# Proteins in extracellular vesicles from human MDA-MB-231 triple-negative breast cancer cells (vehicle control) (1 to 198 of 1192)

Extracellular vesicles were isolated from the conditioned medium of MDA-MB-231 cells, a mesenchymal-like human triple-negative breast cancer line, treated with the DMSO vehicle, and their proteins were profiled by label-free DIA mass spectrometry. This is the reference condition in a study of the glucosylceramide synthase inhibitor eliglustat and of vesicle-mediated clearance of mitochondrial damage in cancer cells.

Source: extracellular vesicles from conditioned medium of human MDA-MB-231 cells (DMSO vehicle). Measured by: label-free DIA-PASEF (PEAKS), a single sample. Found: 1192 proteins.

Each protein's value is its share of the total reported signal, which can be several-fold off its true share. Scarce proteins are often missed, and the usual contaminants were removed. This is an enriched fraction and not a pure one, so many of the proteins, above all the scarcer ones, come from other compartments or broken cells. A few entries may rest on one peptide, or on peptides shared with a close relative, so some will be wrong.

rank,gene,protein id,name,amount (%),usual location
1,ACTB,P60709,"Actin, cytoplasmic 1",4.7,cytoplasm and cytoskeleton
2,ITGB1,P05556,Integrin beta-1,3.8,cell membrane and cell projection
3,ITGA3,P26006,Integrin alpha-3,2.6,cell membrane and cell projection
4,PTPRJ,Q12913,Receptor-type tyrosine-protein phosphatase eta,2.6,cell membrane and cell projection
5,EDIL3,O43854,EGF-like repeat and discoidin I-like domain-containing protein 3,2.2,secreted
6,GAPDH,P04406,Glyceraldehyde-3-phosphate dehydrogenase,1.8,cytoplasm and cytosol
7,THBS1,P07996,Thrombospondin-1,1.6,secreted and cell surface
8,ENO1,P06733,Alpha-enolase,1.6,cytoplasm and cell membrane
9,CD44,P16070,CD44 antigen,1.2,cell membrane and cell projection
10,NT5E,P21589,5'-nucleotidase,1.2,cell membrane
11,SLC3A2,P08195,Amino acid transporter heavy chain SLC3A2,1.2,apical cell membrane and cell membrane
12,LDHA,P00338,L-lactate dehydrogenase A chain,1,cytoplasm
13,ITGA2,P17301,Integrin alpha-2,1,membrane
14,LGALS3BP,Q08380,Galectin-3-binding protein,0.99,secreted and extracellular space
15,APP,P05067,Amyloid-beta precursor protein,0.98,cell membrane and membrane
16,PKM,P14618,Pyruvate kinase PKM,0.88,cytoplasm and nucleus
17,TGFBI,Q15582,Transforming growth factor-beta-induced protein ig-h3,0.87,secreted and extracellular space
18,PGK1,P00558,Phosphoglycerate kinase 1,0.84,cytoplasm and cytosol
19,MSN,P26038,Moesin,0.82,cell membrane and cytoplasm
20,MFGE8,Q08431,Lactadherin,0.82,membrane and secreted
21,ALDOA,P04075,Fructose-bisphosphate aldolase A,0.8,cytoplasm and myofibril
22,YWHAZ,P63104,14-3-3 protein zeta/delta,0.77,cytoplasm and melanosome
23,F3,P13726,Tissue factor,0.76,membrane and secreted
24,SLC1A5,Q15758,Neutral amino acid transporter B(0),0.75,cell membrane and melanosome
25,EHD1,Q9H4M9,EH domain-containing protein 1,0.72,recycling endosome membrane and early endosome membrane
26,CD81,P60033,CD81 antigen,0.7,cell membrane and basolateral cell membrane
27,YWHAE,P62258,14-3-3 protein epsilon,0.65,nucleus and cytoplasm
28,EPHA2,P29317,Ephrin type-A receptor 2,0.65,cell membrane and cell projection
29,AGRN,O00468,Agrin,0.65,secreted and extracellular space
30,VNN1,O95497,Pantetheinase,0.65,cell membrane
31,TKT,P29401,Transketolase,0.63,
32,GNAI2,P04899,Guanine nucleotide-binding protein G(i) subunit alpha-2,0.61,cytoplasm and cytoskeleton
33,MYOF,Q9NZM1,Myoferlin,0.61,cell membrane and nucleus
34,HLA-C,P10321,"HLA class I histocompatibility antigen, C alpha chain",0.58,cell membrane and endoplasmic reticulum
35,ATP1A1,P05023,Sodium/potassium-transporting ATPase subunit alpha-1,0.58,cell membrane and basolateral cell membrane
36,PPIA,P62937,Peptidyl-prolyl cis-trans isomerase A,0.55,cytoplasm and secreted
37,ANXA6,P08133,Annexin A6,0.55,cytoplasm and melanosome
38,HSP90AB1,P08238,Heat shock protein HSP 90-beta,0.53,cytoplasm and melanosome
39,SLC2A1,P11166,"Solute carrier family 2, facilitated glucose transporter member 1",0.5,cell membrane and melanosome
40,TARS1,P26639,"Threonine--tRNA ligase 1, cytoplasmic",0.49,cytoplasm
41,EHD4,Q9H223,EH domain-containing protein 4,0.49,early endosome membrane and recycling endosome membrane
42,APLP2,Q06481,Amyloid beta precursor like protein 2,0.49,cell membrane and nucleus
43,HSP90AA1,P07900,Heat shock protein HSP 90-alpha,0.46,nucleus and cytoplasm
44,CTSD,P07339,Cathepsin D,0.46,lysosome and melanosome
45,ATP1A3,P13637,Sodium/potassium-transporting ATPase subunit alpha-3,0.45,cell membrane
46,GNB1,P62873,Guanine nucleotide-binding protein G(I)/G(S)/G(T) subunit beta-1,0.45,
47,CD9,P21926,CD9 antigen,0.44,cell membrane and membrane
48,ITGB4,P16144,Integrin beta-4,0.44,cell membrane and cell junction
49,UBA52,P62987,Ubiquitin-ribosomal protein eL40 fusion protein,0.44,cytoplasm and nucleus
50,RPS27A,P62979,Ubiquitin-ribosomal protein eS31 fusion protein,0.44,cytoplasm and nucleus
51,CLIC1,O00299,Chloride intracellular channel protein 1,0.43,nucleus and cytoplasm
52,BSG,P35613,Basigin,0.43,melanosome and cell membrane
53,EZR,P15311,Ezrin,0.41,apical cell membrane and cell projection
54,ATP1A2,P50993,Sodium/potassium-transporting ATPase subunit alpha-2,0.39,membrane and cell membrane
55,EHD2,Q9NZN4,EH domain-containing protein 2,0.38,cell membrane and membrane
56,SDCBP,O00560,Syntenin-1,0.38,cell junction and focal adhesion
57,C3,P01024,Complement C3,0.38,secreted and cell surface
58,ANXA1,P04083,Annexin A1,0.38,nucleus and cytoplasm
59,ANXA2,P07355,Annexin A2,0.37,secreted and extracellular space
60,HLA-A,P04439,"HLA class I histocompatibility antigen, A alpha chain",0.37,cell membrane and endoplasmic reticulum
61,GPRC5A,Q8NFJ5,Retinoic acid-induced protein 3,0.37,cell membrane and cytoplasmic vesicle membrane
62,HSPA5,P11021,Endoplasmic reticulum chaperone BiP,0.36,endoplasmic reticulum and melanosome
63,COL18A1,P39060,Collagen alpha-1(XVIII) chain,0.35,secreted and extracellular space
64,B2M,P61769,Beta-2-microglobulin,0.35,secreted and cell surface
65,EEF1A1,P68104,Elongation factor 1-alpha 1,0.35,cytoplasm and nucleus
66,CD59,P13987,CD59 glycoprotein,0.34,cell membrane and secreted
67,PGAM1,P18669,Phosphoglycerate mutase 1,0.34,
68,LDHB,P07195,L-lactate dehydrogenase B chain,0.34,cytoplasm and mitochondrion
69,SLC29A1,Q99808,Equilibrative nucleoside transporter 1,0.31,basolateral cell membrane and apical cell membrane
70,CSF1,P09603,Macrophage colony-stimulating factor 1,0.3,cell membrane and secreted
71,H4C1,P62805,Histone H4,0.3,nucleus and chromosome
72,TXNIP,Q9H3M7,Thioredoxin-interacting protein,0.29,cytoplasm and nucleus
73,TPI1,P60174,Triosephosphate isomerase,0.29,cytoplasm
74,VIM,P08670,Vimentin,0.29,cytoplasm and cytoskeleton
75,PTX3,P26022,Pentraxin-related protein PTX3,0.29,secreted
76,MYADM,Q96S97,Myeloid-associated differentiation marker,0.28,membrane
77,MELTF,P08582,Melanotransferrin,0.28,cell membrane
78,NME2,P22392,Nucleoside diphosphate kinase B,0.27,cytoplasm and cell projection
79,CDC42,P60953,Cell division control protein 42 homolog,0.27,cell membrane and cytoplasm
80,LAMP2,P13473,Lysosome-associated membrane glycoprotein 2,0.27,lysosome and endosome membrane
81,EGFR,P00533,Epidermal growth factor receptor,0.26,cell membrane and endoplasmic reticulum
82,PPIAL4A,Q9Y536,Peptidyl-prolyl cis-trans isomerase A-like 4A,0.26,cytoplasm
83,ANXA5,P08758,Annexin A5,0.26,
84,PTTG1IP,P53801,Pituitary tumor-transforming gene 1 protein-interacting protein,0.26,membrane and cytoplasm
85,MYO1C,O00159,Unconventional myosin-Ic,0.26,cytoplasm and nucleus
86,GNAI3,P08754,Guanine nucleotide-binding protein G(i) subunit alpha-3,0.26,cytoplasm and cell membrane
87,YWHAB,P31946,14-3-3 protein beta/alpha,0.25,cytoplasm and melanosome
88,PPIAL4D,F5H284,Peptidyl-prolyl cis-trans isomerase A-like 4D,0.25,cytoplasm
89,PPIAL4C,A0A0B4J2A2,Peptidyl-prolyl cis-trans isomerase A-like 4C,0.25,cytoplasm
90,GPI,P06744,Glucose-6-phosphate isomerase,0.25,cytoplasm and secreted
91,PSMA1,P25786,Proteasome subunit alpha type-1,0.24,cytoplasm and nucleus
92,CAV1,Q03135,Caveolin-1,0.24,Golgi and cell membrane
93,SLC44A2,Q8IWA5,Choline transporter-like protein 2,0.24,cell membrane and mitochondrion
94,EEF1A1P5,Q5VTE0,Putative elongation factor 1-alpha-like 3,0.24,cytoplasm
95,WDFY3,Q8IZQ1,WD repeat and FYVE domain-containing protein 3,0.24,nucleus and cytoplasm
96,NARS2,Q96I59,Asparaginyl-tRNA synthetase,0.24,mitochondrion
97,CKM,P06732,Creatine kinase M-type,0.24,cytoplasm
98,SAMD9,Q5K651,Sterile alpha motif domain-containing protein 9,0.24,cytoplasm
99,ITGAV,P06756,Integrin alpha-V,0.23,cell membrane and cell junction
100,NRP1,O14786,Neuropilin-1,0.23,secreted and mitochondrion
101,ATP1B1,P05026,Sodium/potassium-transporting ATPase subunit beta-1,0.23,cell membrane and apical cell membrane
102,RAB7A,P51149,Ras-related protein Rab-7a,0.23,cytoplasmic vesicle and phagosome membrane
103,GDI2,P50395,Rab GDP dissociation inhibitor beta,0.23,cytoplasm and membrane
104,CFL1,P23528,Cofilin-1,0.23,nucleus and cytoplasm
105,LDLR,P01130,Low-density lipoprotein receptor,0.23,cell membrane and membrane
106,L1CAM,P32004,Neural cell adhesion molecule L1,0.22,cell membrane and cell projection
107,ITGB6,P18564,Integrin beta-6,0.22,cell membrane and cell junction
108,SRGN,P10124,Serglycin,0.21,cytoplasmic granule and cytolytic granule
109,S100A10,P60903,Protein S100-A10,0.21,
110,CALM1,P0DP23,Calmodulin-1,0.2,cytoplasm and cytoskeleton
111,TLN1,Q9Y490,Talin-1,0.2,cell projection and ruffle membrane
112,BASP1,P80723,Brain acid soluble protein 1,0.2,cell membrane and cell projection
113,HLA-B,P01889,"HLA class I histocompatibility antigen, B alpha chain",0.2,cell membrane and endoplasmic reticulum
114,PFN1,P07737,Profilin-1,0.2,cytoplasm and cytoskeleton
115,TGM2,P21980,Protein-glutamine gamma-glutamyltransferase 2,0.19,cytoplasm and cytosol
116,ANXA11,P50995,Annexin A11,0.19,cytoplasm and melanosome
117,TSPAN4,O14817,Tetraspanin-4,0.19,cell membrane
118,CDCP1,Q9H5V8,CUB domain-containing protein 1,0.19,cell membrane and secreted
119,GNB2,P62879,Guanine nucleotide-binding protein G(I)/G(S)/G(T) subunit beta-2,0.18,cytoplasm and perinuclear region
120,HSPA1A,P0DMV8,Heat shock 70 kDa protein 1A,0.18,cytoplasm and nucleus
121,FSTL1,Q12841,Follistatin-related protein 1,0.18,secreted
122,CD55,P08174,Complement decay-accelerating factor,0.18,cell membrane and secreted
123,PTGFRN,Q9P2B2,Prostaglandin F2 receptor negative regulator,0.18,endoplasmic reticulum and Golgi
124,GNB4,Q9HAV0,Guanine nucleotide-binding protein subunit beta-4,0.17,
125,FLOT1,O75955,Flotillin-1,0.17,cell membrane and endosome
126,TFRC,P02786,Transferrin receptor protein 1,0.17,cell membrane and melanosome
127,ARF6,P62330,ADP-ribosylation factor 6,0.17,cytoplasm and cytosol
128,NIBAN2,Q96TA1,Protein Niban 2,0.17,cytoplasm and cytosol
129,VNN2,O95498,Pantetheine hydrolase VNN2,0.17,cell membrane
130,AXL,P30530,Tyrosine-protein kinase receptor UFO,0.17,cell membrane
131,SDC4,P31431,Syndecan-4,0.17,membrane and secreted
132,ADAM10,O14672,Disintegrin and metalloproteinase domain-containing protein 10,0.16,cell membrane and Golgi
133,NDRG1,Q92597,Protein NDRG1,0.16,cytoplasm and cytosol
134,ITGA5,P08648,Integrin alpha-5,0.16,cell membrane and cell junction
135,EEF2,P13639,Elongation factor 2,0.16,cytoplasm and nucleus
136,ITGB5,P18084,Integrin beta-5,0.15,cell membrane
137,MYH9,P35579,Myosin-9,0.15,cytoplasm and cytoskeleton
138,IGSF8,Q969P0,Immunoglobulin superfamily member 8,0.15,cell membrane
139,WDR1,O75083,WD repeat-containing protein 1,0.15,cytoplasm and cytoskeleton
140,CALR,P27797,Calreticulin,0.15,endoplasmic reticulum and cytoplasm
141,A1BG,P04217,Alpha-1B-glycoprotein,0.15,secreted
142,CLTC,Q00610,Clathrin heavy chain 1,0.15,cytoplasmic vesicle membrane and membrane
143,RDX,P35241,Radixin,0.15,cell membrane and cytoplasm
144,SPARC,P09486,SPARC,0.15,secreted and extracellular space
145,TUBB,P07437,Tubulin beta chain,0.15,cytoplasm and cytoskeleton
146,TIMP1,P01033,Metalloproteinase inhibitor 1,0.15,secreted
147,IQGAP1,P46940,Ras GTPase-activating-like protein IQGAP1,0.14,cell membrane and nucleus
148,VCP,P55072,Transitional endoplasmic reticulum ATPase,0.14,cytoplasm and cytosol
149,MARCKS,P29966,Myristoylated alanine-rich C-kinase substrate,0.14,cell membrane and cytoplasm
150,HSPA4L,O95757,Heat shock 70 kDa protein 4L,0.13,cytoplasm and nucleus
151,CFB,P00751,Complement factor B,0.13,secreted and cell surface
152,PRDX6,P30041,Peroxiredoxin-6,0.13,cytoplasm and lysosome
153,MDH1,P40925,"Malate dehydrogenase, cytoplasmic",0.13,cytoplasm and cytosol
154,NAMPT,P43490,Nicotinamide phosphoribosyltransferase,0.13,nucleus and cytoplasm
155,GNG12,Q9UBI6,Guanine nucleotide-binding protein G(I)/G(S)/G(O) subunit gamma-12,0.12,cell membrane
156,GNAS,GNAS,,0.12,
157,RAC1,P63000,Ras-related C3 botulinum toxin substrate 1,0.12,cell membrane and melanosome
158,S100A11,P31949,Protein S100-A11,0.12,cytoplasm and nucleus
159,HSPA4,P34932,Heat shock 70 kDa protein 4,0.12,cytoplasm
160,PLXNB2,O15031,Plexin-B2,0.12,cell membrane
161,MIF,P14174,Macrophage migration inhibitory factor,0.12,secreted and cytoplasm
162,LAMP1,P11279,Lysosome-associated membrane glycoprotein 1,0.11,lysosome and endosome membrane
163,HSP90B1,P14625,Endoplasmin,0.11,endoplasmic reticulum and sarcoplasmic reticulum lumen
164,SLC16A3,O15427,Monocarboxylate transporter 4,0.11,cell membrane and basolateral cell membrane
165,PTK7,Q13308,Inactive tyrosine-protein kinase 7,0.11,membrane and cell junction
166,GTF3C4,Q9UKN8,General transcription factor 3C polypeptide 4,0.11,nucleus
167,ENPP1,P22413,Ectonucleotide pyrophosphatase/phosphodiesterase family member 1,0.1,cell membrane and basolateral cell membrane
168,CLSTN1,O94985,Calsyntenin-1,0.1,postsynaptic cell membrane and endoplasmic reticulum
169,YWHAQ,P27348,14-3-3 protein theta,0.1,cytoplasm
170,PSMB4,P28070,Proteasome subunit beta type-4,0.1,cytoplasm and nucleus
171,SERPINA3,P01011,Alpha-1-antichymotrypsin,0.1,secreted
172,TACSTD2,P09758,Tumor-associated calcium signal transducer 2,0.1,membrane
173,VCL,P18206,Vinculin,0.099,cell membrane and cell junction
174,PSMC1,P62191,26S proteasome regulatory subunit 4,0.099,cytoplasm and nucleus
175,PDCD6IP,Q8WUM4,Programmed cell death 6-interacting protein,0.098,cytoplasm and cytosol
176,RHOG,P84095,Rho-related GTP-binding protein RhoG,0.098,cell membrane
177,PRDX1,Q06830,Peroxiredoxin-1,0.096,cytoplasm and melanosome
178,RRAS,P10301,Ras-related protein R-Ras,0.093,cell membrane
179,GSTP1,P09211,Glutathione S-transferase P,0.092,cytoplasm and mitochondrion
180,CAPN2,P17655,Calpain-2 catalytic subunit,0.091,cytoplasm and cell membrane
181,PCSK9,Q8NBP7,Proprotein convertase subtilisin/kexin type 9,0.09,cytoplasm and secreted
182,TAGLN2,P37802,Transgelin-2,0.089,
183,ATP1A4,Q13733,Sodium/potassium-transporting ATPase subunit alpha-4,0.089,cell membrane
184,HSP90AA5P,Q58FG0,Putative heat shock protein HSP 90-alpha A5,0.089,cytoplasm
185,COL3A1,P02461,Collagen alpha-1(III) chain,0.088,secreted and extracellular space
186,CNP,P09543,"2',3'-cyclic-nucleotide 3'-phosphodiesterase",0.088,membrane and melanosome
187,CLDN7,O95471,Claudin-7,0.088,cell membrane and basolateral cell membrane
188,ATP2B1,P20020,Plasma membrane calcium-transporting ATPase 1,0.088,cell membrane and basolateral cell membrane
189,VPS37B,Q9H9H4,Vacuolar protein sorting-associated protein 37B,0.088,late endosome membrane
190,SLC44A1,Q8WWI5,Choline transporter-like protein 1,0.086,cell membrane and mitochondrion
191,ARRDC1,Q8N5I2,Arrestin domain-containing protein 1,0.086,cell membrane
192,PSMB3,P49720,Proteasome subunit beta type-3,0.085,cytoplasm and nucleus
193,FASN,P49327,Fatty acid synthase,0.085,cytoplasm and melanosome
194,RNH1,P13489,Ribonuclease inhibitor,0.085,cytoplasm and nucleus
195,PLXNA1,Q9UIW2,Plexin-A1,0.085,cell membrane
196,FLOT2,Q14254,Flotillin-2,0.084,cell membrane and membrane
197,VAT1,Q99536,Synaptic vesicle membrane protein VAT-1 homolog,0.083,cytoplasm and mitochondrion
198,GOT1,P17174,"Aspartate aminotransferase, cytoplasmic",0.082,cytoplasm

Integrins (ITGB1, ITGA3, ITGA2), CD44 and secreted matrix-associated proteins such as EDIL3, thrombospondin-1 and TGFBI rank high, in keeping with the adhesive, mesenchymal character of this line. Vesicle markers including CD81, lactadherin, EHD1 and EHD4 are present, with TSG101 detected lower down.